**Vasn, Vasorin in Mus musculus [Q9CZT5]**

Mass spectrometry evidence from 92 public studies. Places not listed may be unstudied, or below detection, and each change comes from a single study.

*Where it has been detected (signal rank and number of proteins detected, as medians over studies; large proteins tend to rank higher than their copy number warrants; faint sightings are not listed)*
- ascites | rank 380 of 1500 (2 studies, 360 to 410)
- blood plasma | rank 380 of 840 (10 studies, middle half 230 to 440)
- amniotic fluid | rank 310 of 530 (1 study)
- blood serum | rank 430 of 950 (2 studies, 330 to 540)
- lymph node fibroblastic reticular cells | rank 760 of 2800 (1 study)
- urine | rank 400 of 580 (3 studies, 100 to 460)
- cerebrospinal fluid | rank 710 of 1800 (5 studies, 420 to 760)
- aorta | rank 1700 of 4600 (2 studies, 1300 to 2000)
- tenocytes | rank 2000 of 6200 (1 study)
- 3T3-L1 adipocytes | rank 1600 of 3000 (1 study)
- Pfa1 cells | rank 1900 of 4100 (1 study)
- podocytes | rank 2600 of 7400 (1 study)
- skin fibroblasts | rank 2500 of 5400 (1 study)
- spinal cord stem cell cultures | rank 3000 of 7700 (1 study)
- embryonic fibroblasts | rank 3000 of 6700 (11 studies, middle half 2400 to 3900)
- thoracic aorta | rank 3300 of 7900 (1 study)
- NIH-3T3 cells | rank 3100 of 6200 (4 studies, 1800 to 3800)
- fibroblasts | rank 3200 of 6400 (2 studies)
- retina | rank 3200 of 6100 (2 studies, 1700 to 4700)
- calvarial osteoblasts | rank 2900 of 4800 (1 study)
- lung fibroblasts | rank 3500 of 7100 (1 study)
- embryo head | rank 3900 of 7400 (1 study)
- lung | rank 3900 of 7100 (4 studies, 3500 to 5500)
- subcutaneous white adipose tissue | rank 3900 of 6900 (2 studies, 3400 to 4500)
- embryonic stem cells | rank 4200 of 7200 (1 study)
- liver | rank 4100 of 6300 (6 studies, 2200 to 6100)
- LM3 cells | rank 4000 of 5800 (1 study)
- kidney | rank 5100 of 9200 (2 studies, 4400 to 5700)
- cardiac outflow tract | rank 4300 of 6200 (1 study)
- ovary | rank 5000 of 7900 (1 study)
- subcutaneous adipose tissue | rank 5400 of 8700 (1 study)
- B16-F10 cells | rank 5000 of 7400 (1 study)
- visceral adipose tissue | rank 5500 of 8700 (1 study)
- ML-1 cells | rank 5000 of 7100 (1 study)
- mammary xenograft tumor (Homo sapiens with Mus musculus) | rank 5400 of 8300 (1 study)
- brain | rank 6300 of 11000 (1 study)
- BV-2 cells | rank 5600 of 8100 (1 study)

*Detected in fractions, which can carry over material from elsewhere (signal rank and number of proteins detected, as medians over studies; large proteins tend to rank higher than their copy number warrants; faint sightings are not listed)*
- 8661 pancreatic cancer cells, culture medium | rank 170 of 2600 (1 study)
- 9091 pancreatic cancer cells, culture medium | rank 180 of 2700 (1 study)
- embryonic fibroblasts, cell surface | rank 90 of 570 (1 study)
- reprogrammed hepatocytes, culture medium | rank 220 of 1700 (1 study)
- embryonic fibroblasts, culture medium | rank 480 of 2200 (2 studies, 220 to 730)
- astrocytes, culture medium | rank 980 of 3400 (1 study)

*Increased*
- conditioned medium of lethally irradiated mouse 3T3-J2 fibroblast feeder cells; low-quality vs standard-quality feeder layer, medium at 6 h: 2.6x (n=3)
- conditioned medium of lethally irradiated mouse 3T3-J2 fibroblast feeder cells; low-quality vs standard-quality feeder layer, medium at 16 h: 5.7x (n=3)
- C2C12 mouse myoblast cell lysates; Igf2 GGCT motif deletion vs wild type: 1.7x
- conditioned serum-free medium of differentiated C2C12 myotubes; AICAR (0.5 mM, 6 h) vs untreated: 1.7x (n=5)
- quiescent primary lung fibroblasts from mice, grown to confluence in culture; 450 mOsm/l medium vs 350 mOsm/l control, both at 37 °C: 1.5x (n=2)
- mouse embryonic fibroblast (MEF) cells; osmotic stress (sucrose 450 mosm/L, 24 h) vs control medium, both Bpgm knockdown: 1.7x (n=5)

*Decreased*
- amniotic fluid of mouse fetuses; day 15 vs day 13: 1.7x (n=3)
- blood plasma of mice; Stab2 knockout vs wild type: 1.9x (n=5)
- blood plasma of C57BL/6 (Black) mice; 5 days after Trypanosoma brucei brucei infection vs before infection, in control Black mice: 5x (n=4)
- blood plasma of haptoglobin-knockout mice; 5 days after Trypanosoma brucei brucei infection vs before infection, in haptoglobin-knockout mice: 2.7x (n=4)
- blood plasma of C57BL/6 (Black) mice; 12 days after Trypanosoma brucei brucei infection vs before infection, in control Black mice: 3.6x (n=3)
- blood plasma of haptoglobin-knockout mice; 12 days after Trypanosoma brucei brucei infection vs before infection, in haptoglobin-knockout mice: 2.9x (n=3)
- serum of mice; H. pylori gavage (4 weeks) vs water gavage: 1.7x (n=6)
- mitochondria isolated from immortalized mouse brown adipocytes differentiated in culture; Mtch2 siRNA knockdown vs control siRNA: 1.5x (n=4)
- cultured dorsal root ganglion explants of adult wild-type mice; oxaliplatin (50 uM, 48 h) vs vehicle: 1.7x (n=4)
- mouse embryonic fibroblasts with non-phosphorylatable eIF2α (S51A, A/A); 200 nM halofuginone (5 h) vs untreated, in eIF2α A/A cells: 1.5x (n=2)
- medium conditioned for 24 h by gonadal white adipose tissue adipocytes from high-fat-diet-fed mice; medium from Atg7 knockout adipocytes vs medium from wild type adipocytes, both on high-fat diet: 1.6x (n=4)
- liver of mice; liver-specific Lonp1 knockout vs wild type: 1.8x (n=3)
- conditioned medium of cultured pancreatic cancer cells derived from KPCP mouse tumors; BB94 vs DMSO: 6.3x (n=3)
- primary hepatocytes isolated from liver of adult male C57BL/6NTac mice and 2D-cultured vs liver of adult male C57BL/6NTac mice; 24 h 2D culture of primary hepatocytes vs whole liver: quantified only in Liver (n=8)
- superior mesenteric artery of 14-week-old mice; smooth muscle-specific LRP1 knockout vs wild type: quantified only in wild type (n=4)